Erythrocyte membrane protein band 4.2 (Epb42), Rattus norvegicus

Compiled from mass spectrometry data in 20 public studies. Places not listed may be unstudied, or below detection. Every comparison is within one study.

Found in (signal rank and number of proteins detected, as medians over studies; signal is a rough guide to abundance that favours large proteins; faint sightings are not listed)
- blood — no. 18 of 1400 (1 study)
- primitive heart tube — no. 920 of 7100 (1 study)
- skeletal muscle — no. 810 of 3400 (1 study)
- heart primordium — no. 1200 of 7200 (1 study)
- biotube graft — no. 710 of 1600 (1 study)
- right atrium — no. 1400 of 5700 (1 study)
- left atrium — no. 1400 of 5600 (1 study)
- cerebrospinal fluid — no. 580 of 990 (1 study)
- lung — no. 1700 of 7600 (2 studies, 740 to 2600)
- glomerulus — no. 1700 of 6200 (1 study)
- cochlea — no. 1100 of 2000 (1 study)
- left ventricle — no. 1800 of 5400 (1 study)
- right ventricle — no. 2100 of 5300 (1 study)
- heart — no. 2200 of 4600 (3 studies, 1300 to 2600)
- heart left ventricle — no. 1900 of 3300 (1 study)
- testis — no. 2600 of 5600 (1 study)
- liver — no. 2300 of 3800 (2 studies, 1700 to 2800)
- neurointermediate lobe of pituitary — no. 3600 of 7400 (2 studies, 2700 to 4500)
- kidney — no. 3100 of 5100 (1 study)
- cerebellum molecular layer — no. 3300 of 5100 (1 study)

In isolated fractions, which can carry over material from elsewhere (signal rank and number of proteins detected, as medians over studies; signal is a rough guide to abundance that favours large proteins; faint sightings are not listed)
- right ventricle, mitochondria — no. 310 of 2500 (1 study)

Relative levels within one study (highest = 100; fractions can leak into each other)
- lung 100, skeletal muscle 90, testis 20, kidney 14

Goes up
- 4 h after 13.5 min ischemia-reperfusion vs early time point, without preconditioning, in left ventricular myocardium of adult male Sprague-Dawley rats: 2.3-fold (n=8)
- 3 h after oleic acid vs before treatment, in lung tissue of rats: 1.8-fold (n=3)

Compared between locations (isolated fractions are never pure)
- defect callus with scaffold vs contralateral bone, non-diabetic rats, 21 days, in femoral bone tissue of rats: 1.7-fold lower (n=4)
- defect callus with scaffold vs contralateral bone, diabetic rats, 21 days, in femoral bone tissue of rats: 1.9-fold lower (n=4)
- tubules vs glomeruli, after ex vivo perifusion, in Rattus norvegicus: 11-fold lower (n=3)
- lung vs kidney, in Rattus norvegicus: 6.6-fold higher (n=4)
- leg muscle vs kidney, in Rattus norvegicus: 6.5-fold higher (n=4)